STAT3, Signal transducer and activator of transcription 3 in Homo sapiens (entries 1 to 277 of 1111)

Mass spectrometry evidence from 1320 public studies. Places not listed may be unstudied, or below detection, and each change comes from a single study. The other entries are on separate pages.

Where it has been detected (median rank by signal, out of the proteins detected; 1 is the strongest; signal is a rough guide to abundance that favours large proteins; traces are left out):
EGI-1 cells [#180 of 5800 (1 study)]
urothelial tumor cells [#160 of 3700 (1 study)]
BT40 cells [#190 of 4600 (1 study)]
urothelial tumoroids [#200 of 3800 (1 study)]
organotypic epidermis [#290 of 6700 (1 study)]
MUTZ-3 cells [#240 of 4200 (1 study)]
low-density neutrophils [#220 of 3200 (1 study)]
HEL cells [#300 of 5500 (1 study)]
LM2 cells [#360 of 7400 (1 study)]
lymphoblastoid cells [#260 of 3600 (2 studies, 160 to 360)]
vertebra bone marrow [#370 of 5400 (1 study)]
endothelial cells [#340 of 4300 (1 study)]
RC-K8 cells [#460 of 7800 (1 study)]
GSC456 glioblastoma stem cells [#430 of 7000 (1 study)]
iPSC-derived astrocytes (Homo sapiens with JC polyomavirus) [#510 of 7600 (1 study)]
SET-2 cells [#460 of 5900 (1 study)]
OECM-1 cells [#490 of 6700 (1 study)]
NCI-H2030 cells [#480 of 5600 (2 studies, 360 to 600)]
MDA-MB-468 cells [#480 of 5600 (5 studies, 190 to 980)]
low-grade serous ovarian cancer cells [#380 of 3400 (1 study)]
pancreatic stroma [#290 of 2000 (1 study)]
synovial membrane [#550 of 7000 (1 study)]
internal thoracic artery endothelial cells [#360 of 3000 (1 study)]
COR-L24 cells [#620 of 8500 (1 study)]
osteosarcoma cells [#580 of 7100 (1 study)]
NCI-H838 cells [#390 of 3100 (1 study)]
kidney tubular epithelial cells [#670 of 9200 (1 study)]
pelvis bone marrow [#520 of 5500 (1 study)]
KYSE-270 cells [#660 of 8300 (1 study)]
NCI-H1568 cells [#620 of 7200 (1 study)]
osteoblasts [#620 of 7100 (1 study)]
H226 cells [#410 of 3100 (1 study)]
PNT1A cells [#550 of 5300 (1 study)]
HUVEC-CS cells [#590 of 5900 (1 study)]
SKOV3-IP1 cells [#610 of 6300 (1 study)]
HEL92.1.7 cells [#590 of 5800 (1 study)]
skin organoid epidermis [#650 of 7100 (1 study)]
A549 cells (Homo sapiens with Simian adenovirus Y25 with Severe acute respiratory syndrome coronavirus 2) [#630 of 6400 (1 study)]
SK-BR-3 cells [#590 of 5600 (3 studies, 300 to 2200)]
cultured adipocytes [#620 of 6000 (1 study)]
P12-ICHIKAWA cells [#470 of 3300 (1 study)]
KG-1a cells [#640 of 6000 (1 study)]
MOLT-4 cells [#620 of 5600 (2 studies, 590 to 660)]
T-ALL cells [#740 of 7500 (1 study)]
mesangial cells [#710 of 6800 (1 study)]
lentoid bodies [#810 of 8700 (1 study)]
WaGa cells (Homo sapiens with Merkel cell polyomavirus) [#570 of 4200 (1 study)]
peripheral blood leukocytes [#560 of 4100 (1 study)]
CD4+CCR6+ T cells [#630 of 5000 (1 study)]
fibroblasts (Homo sapiens with Murine respirovirus) [#770 of 7300 (1 study)]
stem cell-derived cardiomyocyte aggregates [#560 of 4000 (1 study)]
giant cell tumor of bone cells [#750 of 7000 (1 study)]
Ewing sarcoma cells [#770 of 7300 (1 study)]
U251 cells [#670 of 5400 (3 studies, 560 to 1200)]
SNU-423 cells [#740 of 6600 (1 study)]
BT-549 cells [#710 of 5900 (4 studies, 400 to 1600)]
platelets [#520 of 3100 (7 studies, 340 to 2000)]
lung tumor [#640 of 4700 (5 studies, 260 to 2200)]
MDA-MB-231-LM2 cells [#700 of 5600 (1 study)]
SUM159PT cells [#700 of 5600 (5 studies, 590 to 2000)]
CD34+ hematopoietic stem/progenitor cells [#780 of 7000 (1 study)]
pericytes [#760 of 6500 (1 study)]
MRC-5 cells (Homo sapiens with Simian adenovirus Y25 with Severe acute respiratory syndrome coronavirus 2) [#730 of 5900 (1 study)]
PEER cells [#550 of 3400 (1 study)]
skeletal muscle myotubes [#560 of 3400 (2 studies, 210 to 910)]
BJ fibroblasts [#480 of 2500 (1 study)]
myospheres [#480 of 2500 (1 study)]
LS180 cells [#1000 of 11000 (1 study)]
A549-hACE2 cells [#790 of 6700 (1 study)]
neutrophils [#540 of 3100 (4 studies, 300 to 1000)]
D283 Med cells [#950 of 9600 (1 study)]
SK-OV-3 cells [#650 of 4400 (4 studies, 440 to 930)]
Panc-1 cells [#740 of 5600 (8 studies, middle half 460 to 960)]
HSB-2 cells [#570 of 3300 (1 study)]
GAMG cells [#820 of 7000 (2 studies, 540 to 1100)]
Ewing sarcoma xenograft tumors (Homo sapiens with Mus musculus) [#760 of 5600 (1 study)]
urothelial cells [#880 of 7500 (1 study)]
iPSC-derived retinal pigment epithelium [#880 of 7600 (1 study)]
pelvis [#750 of 5400 (1 study)]
A-498 cells [#750 of 5300 (2 studies, 730 to 760)]
KG-1 cells [#800 of 6000 (1 study)]
stem cell-derived cerebral organoids [#770 of 5600 (1 study)]
monocytes (Homo sapiens with Zika virus) [#550 of 2800 (1 study)]
urothelial cells (Homo sapiens with BK polyomavirus) [#900 of 7500 (1 study)]
ovarian tumor [#890 of 7300 (3 studies, 770 to 1800)]
HUVEC [#810 of 6000 (7 studies, 660 to 1900)]
pancreatic tumor [#740 of 5100 (4 studies, 580 to 1300)]
SCaBER cells [#760 of 5400 (1 study)]
A549 cells (Homo sapiens with Human adenovirus C serotype 5) [#780 of 5600 (1 study)]
KARPAS-45 cells [#610 of 3400 (1 study)]
HFFF2 cells [#860 of 6700 (1 study)]
vertebra [#800 of 5700 (1 study)]
HFFF-TERT fibroblasts [#880 of 6900 (2 studies, 740 to 1000)]
Panc 10.05 cells [#790 of 5500 (1 study)]
A549-ACE2 cells (Homo sapiens with Severe acute respiratory syndrome-related coronavirus) [#810 of 5700 (1 study)]
placenta barrier model [#900 of 7000 (1 study)]
adipocytes [#660 of 3700 (2 studies, 150 to 1200)]
T24 cells [#820 of 5700 (3 studies, 740 to 1500)]
NCI-H1650 cells [#620 of 3300 (1 study)]
dental pulp stem cells [#710 of 4400 (1 study)]
IGROV1 cells [#780 of 5200 (1 study)]
pericytes (Homo sapiens with Human immunodeficiency virus 1 with Severe acute respiratory syndrome coronavirus 2) [#880 of 6500 (1 study)]
synovial fibroblasts [#840 of 6000 (1 study)]
naive T cells [#800 of 5400 (1 study)]
HFFF-TERT fibroblasts (Homo sapiens with Vaccinia virus) [#910 of 6900 (2 studies, 800 to 1000)]
A549-hACE2 cells (Homo sapiens with Severe acute respiratory syndrome coronavirus 2) [#890 of 6700 (1 study)]
dermal lymphatic endothelial cells [#740 of 4600 (1 study)]
SW1990 cells [#920 of 7000 (1 study)]
C-28/I2 cells [#680 of 3800 (1 study)]
MOLT-16 cells [#640 of 3400 (1 study)]
HMy2.C1R cells [#970 of 7700 (1 study)]
peripheral blood leukemia cells [#830 of 5600 (3 studies, 790 to 920)]
MCF7 and T47D cells [#950 of 7400 (1 study)]
renal proximal tubular epithelial cells (Homo sapiens with BK polyomavirus) [#960 of 7500 (1 study)]
mammary xenograft tumor (Homo sapiens with Mus musculus) [#1000 of 8100 (1 study)]
TT cells [#1000 of 8100 (1 study)]
JJN-3 cells [#1000 of 8400 (1 study)]
circulating osteoprogenitor cells [#600 of 2900 (1 study)]
memory T cells [#840 of 5500 (1 study)]
HCCLM3 cells [#870 of 5800 (1 study)]
renal proximal tubular epithelial cells [#990 of 7500 (1 study)]
SNU-C5 cells (Homo sapiens with Escherichia coli) [#1100 of 9100 (1 study)]
HepAD38 cells [#760 of 4400 (1 study)]
JSQ-3 cells [#660 of 3300 (1 study)]
hTERT RPE-1 cells [#980 of 7100 (3 studies, 840 to 1500)]
HCC827 cells [#780 of 4500 (2 studies, 390 to 1200)]
DU145 cells [#920 of 6200 (2 studies, 500 to 1300)]
skull [#760 of 4200 (2 studies, 640 to 880)]
T2 cells [#800 of 4700 (1 study)]
HFFF-TERT fibroblasts (Homo sapiens with Human betaherpesvirus 5) [#980 of 7000 (2 studies, 720 to 1200)]
SNU-C5 cells [#1000 of 8000 (1 study)]
glioma stem cells [#990 of 7000 (3 studies, 160 to 1200)]
SCC61 cells [#680 of 3300 (1 study)]
kidney cortex [#810 of 4600 (2 studies, 670 to 950)]
blood platelets [#610 of 2600 (4 studies, 360 to 940)]
head and neck squamous cell carcinoma tumor [#1100 of 9200 (1 study)]
SiHa cells [#450 of 1400 (1 study)]
pericytes (Homo sapiens with Severe acute respiratory syndrome coronavirus 2) [#970 of 6500 (1 study)]
CCRF-CEM cells [#720 of 3600 (1 study)]
craniopharyngioma [#720 of 3600 (1 study)]
A549 cells (Homo sapiens with Influenza B virus) [#880 of 5300 (1 study)]
ovarian carcinoma [#800 of 4400 (1 study)]
cultured breast cell line [#1000 of 6900 (1 study)]
WM239A cells [#1000 of 7200 (1 study)]
RERF-LC-KJ cells [#700 of 3300 (1 study)]
SGBS preadipocytes [#630 of 2600 (1 study)]
skin tumor [#990 of 6500 (1 study)]
peripheral blood AML blasts [#920 of 5500 (1 study)]
1321N1 cells [#1300 of 11000 (1 study)]
1BR3-hTERT cells [#1100 of 7400 (1 study)]
Calu-3 cells (Homo sapiens with Severe acute respiratory syndrome coronavirus 2) [#1100 of 7400 (4 studies, 570 to 1300)]
liver sinusoidal endothelial cells [#1000 of 6800 (1 study)]
TEX cells [#1000 of 6800 (1 study)]
skull bone marrow [#830 of 4300 (1 study)]
NCH82 cells [#640 of 2600 (1 study)]
A549 cells (Homo sapiens with Severe acute respiratory syndrome coronavirus 2) [#810 of 4100 (4 studies, 500 to 950)]
HaCaT cells (Homo sapiens with Human alphaherpesvirus 1) [#960 of 5800 (1 study)]
meibomian gland carcinoma cells [#780 of 3800 (1 study)]
umbilical artery [#280 of 500 (1 study)]
HBEC3-KT cells [#870 of 4600 (1 study)]
H9 embryonic stem cells [#860 of 4600 (1 study)]
A549 cells [#1000 of 6200 (30 studies, middle half 710 to 1200)]
iris [#670 of 2800 (1 study)]
brain microvascular endothelial cells [#900 of 4900 (5 studies, 870 to 1500)]
skin-derived mast cells [#830 of 4100 (1 study)]
MRC-5 cells [#890 of 4700 (2 studies, 560 to 1200)]
AML blasts [#990 of 5800 (2 studies, 840 to 1100)]
induced regulatory T cells [#780 of 3500 (1 study)]
OCI-Ly1 cells [#1200 of 7900 (1 study)]
SCC13 cells [#870 of 4400 (1 study)]
MKN45 cells [#650 of 2400 (1 study)]
kidney [#860 of 4200 (4 studies, 660 to 1800)]
SD-1 cells [#1000 of 5700 (1 study)]
pancreatic tumor epithelium [#750 of 3200 (1 study)]
CHME3 cells [#820 of 3800 (1 study)]
THP-1 macrophages (Homo sapiens with Vaccinia virus) [#1100 of 7200 (1 study)]
cardiac endothelial cells [#1200 of 8400 (1 study)]
ACHN cells [#790 of 3400 (1 study)]
H4 neuroglioma cells [#790 of 3500 (1 study)]
HFFF-TERT fibroblasts (Homo sapiens with human cytomegalovirus) [#1000 of 5800 (1 study)]
femoral artery [#820 of 3600 (1 study)]
bronchoalveolar lavage fluid (Homo sapiens with Severe acute respiratory syndrome coronavirus 2) [#360 of 720 (1 study)]
LOUCY cells [#820 of 3600 (1 study)]
Hep3B2.1-7 cells [#1100 of 6600 (1 study)]
pleura [#1000 of 5500 (1 study)]
NCI-H1975 cells [#1000 of 5500 (2 studies, 690 to 1300)]
cervical squamous cell carcinoma cells [#1100 of 6300 (1 study)]
melanoma [#1200 of 7300 (3 studies, 1100 to 1900)]
Caki-2 cells [#780 of 3300 (1 study)]
glioblastoma cells [#1100 of 6800 (4 studies, 340 to 1800)]
bronchial epithelial cells (Homo sapiens with Severe acute respiratory syndrome coronavirus 2) [#1000 of 5400 (1 study)]
bronchial epithelial cells (Homo sapiens with Severe acute respiratory syndrome-related coronavirus) [#1000 of 5400 (1 study)]
nasal epithelium ALI culture [#900 of 4300 (1 study)]
PeTa cells [#830 of 3700 (1 study)]
aortic valve [#850 of 3800 (1 study)]
CD3+ T cells [#770 of 3100 (1 study)]
thoracic aorta [#1100 of 6800 (1 study)]
testis [#1000 of 5700 (1 study)]
fibroblasts (Homo sapiens with Human betaherpesvirus 5) [#1100 of 6900 (1 study)]
peripheral blood mononuclear cells [#1100 of 5900 (5 studies, 480 to 1400)]
breast [#910 of 4200 (4 studies, 840 to 2200)]
MDA-MB-415 cells [#880 of 4000 (1 study)]
retinal pigment epithelium [#1200 of 7100 (1 study)]
RPTEC/TERT1 cells [#800 of 3300 (2 studies, 780 to 840)]
BLM cells [#1200 of 7700 (1 study)]
CHLA-266 cells [#730 of 2700 (1 study)]
MEG-01 cells [#1200 of 7300 (2 studies, 620 to 1800)]
macrophages [#840 of 3600 (2 studies, 540 to 1100)]
medulloblastoma tumor [#1300 of 8300 (1 study)]
sputum [#720 of 2600 (1 study)]
bronchoalveolar lavage fluid [#610 of 1800 (3 studies, 270 to 1100)]
CD4+ T cells [#1000 of 5200 (4 studies, 730 to 2300)]
UT-7 cells [#1100 of 5900 (1 study)]
ovarian clear cell carcinoma cells [#1100 of 6100 (1 study)]
KBM-7 cells [#1200 of 7500 (1 study)]
tumor interstitial fluid [#680 of 2200 (1 study)]
Tig120 fibroblasts [#840 of 3500 (1 study)]
HT-29 cells [#1200 of 7500 (5 studies, 1000 to 2800)]
THP-1 cells (Homo sapiens with Semliki Forest virus) [#1000 of 4900 (1 study)]
NCI-H929 cells [#1300 of 8500 (1 study)]
heart left ventricle [#940 of 4300 (4 studies, 810 to 1800)]
2102Ep cells [#810 of 3200 (1 study)]
bladder cancer cell lines [#1000 of 4900 (1 study)]
kidney tubulointerstitium [#1200 of 6800 (1 study)]
ECRF24 cells [#830 of 3300 (1 study)]
CD34+ bone marrow cells [#930 of 4100 (1 study)]
ileum [#860 of 3500 (1 study)]
articular chondrocytes [#1200 of 7200 (1 study)]
colon mucosa [#890 of 3700 (4 studies, 820 to 990)]
hepatic stellate cells [#1200 of 6400 (1 study)]
differentiated neural progenitor cells [#1100 of 5900 (1 study)]
hepatocytes [#870 of 3500 (7 studies, 600 to 1300)]
C1R cells [#690 of 2200 (1 study)]
CD4+ CAR-T cells [#1000 of 5100 (1 study)]
HCC1937 cells [#930 of 4100 (1 study)]
NALM-6 cells [#1300 of 8100 (1 study)]
ME-1 cells [#1100 of 5800 (1 study)]
SW1710 cells [#740 of 2500 (1 study)]
ALL-SIL cells [#850 of 3300 (1 study)]
kidney endothelial cells [#1400 of 8500 (1 study)]
olfactory mucosa [#850 of 3300 (1 study)]
H292 cells [#610 of 1700 (1 study)]
MEL202 R625G-DEG cells [#1300 of 7900 (1 study)]
MIA PaCa-2 cells [#1100 of 5200 (10 studies, middle half 890 to 1300)]
conventional CD4+ T cells [#810 of 3000 (1 study)]
A549-ACE2 cells [#1100 of 5700 (3 studies, 1000 to 2100)]
LM3 cells [#1100 of 5300 (1 study)]
bone marrow mesenchymal stem cells [#1100 of 5500 (2 studies, 740 to 1500)]
nasal epithelium ALI culture (Homo sapiens with Severe acute respiratory syndrome coronavirus 2) [#980 of 4300 (1 study)]
HepaRG cells [#710 of 2300 (2 studies, 640 to 790)]
lung endothelial cells [#1400 of 8500 (1 study)]
tumor pericytes [#1100 of 5600 (1 study)]
A673 cells [#1200 of 5900 (2 studies, 1000 to 1300)]
prostate cancer organoids [#1300 of 7100 (1 study)]
liver endothelial cells [#1400 of 8400 (1 study)]
patient-derived tumoroids [#1200 of 6600 (1 study)]
aortic endothelial cells [#1200 of 6100 (2 studies, 990 to 1400)]
lymphoma cell lines [#1500 of 9100 (1 study)]
SU.86.86 cells [#1400 of 7900 (1 study)]
H4 cells [#1100 of 5100 (1 study)]
HMC3 cells [#1400 of 8100 (2 studies, 1100 to 1600)]
liver spheroids [#930 of 3700 (2 studies, 740 to 1100)]
limbal epithelial stem cells [#980 of 4100 (1 study)]
BT-20 cells [#1200 of 6000 (2 studies, 1100 to 1300)]
HaCaT cells [#970 of 3900 (7 studies, 360 to 1800)]
infrarenal aorta [#750 of 2300 (1 study)]
cancer-associated fibroblasts [#1300 of 6700 (2 studies, 1100 to 1500)]
thymus [#860 of 3100 (1 study)]
U2OS cells [#1100 of 5000 (19 studies, middle half 740 to 1800)]
KURAMOCHI cells [#1100 of 5100 (1 study)]
Caki-1 cells [#900 of 3400 (1 study)]
blood outgrowth endothelial cells [#1400 of 8300 (1 study)]
pancreas [#1100 of 4500 (5 studies, 760 to 1600)]
bronchial epithelial cells [#950 of 3700 (3 studies, 830 to 1200)]
trophectoderm stem cells [#860 of 3000 (1 study)]
liver [#1100 of 4700 (21 studies, middle half 840 to 1300)]
ERα-CALUX cells [#1100 of 4700 (1 study)]